# Zinc finger protein RME1 (RME1) in Saccharomyces cerevisiae

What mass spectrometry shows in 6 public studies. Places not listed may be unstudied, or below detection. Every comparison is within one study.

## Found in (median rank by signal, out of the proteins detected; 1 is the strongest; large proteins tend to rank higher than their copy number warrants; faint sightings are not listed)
• cultured cells	no. 2500 of 4300 (4 studies, 1800 to 2700)

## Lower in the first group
• 2 h glycerol at 37°C vs glucose, wild type [Saccharomyces cerevisiae BY4741 cells]: 2.1× (n=4)
• desiccated and rehydrated soluble fraction vs total lysate [clarified lysate of Saccharomyces cerevisiae BY4742 cells from log-phase culture]: 2.4× (n=3)

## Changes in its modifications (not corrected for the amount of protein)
• S2 phosphorylation (P32338): rapamycin for 1 h vs untreated, in npr1 deletion cells [Saccharomyces cerevisiae cells grown in synthetic dextrose complete medium]: 1.7× higher (n=3)
• S2 phosphorylation (P32338): nitrogen starvation vs exponential growth, wild type [Saccharomyces cerevisiae wild-type cells grown in synthetic dextrose complete medium]: 2.1× lower (n=6)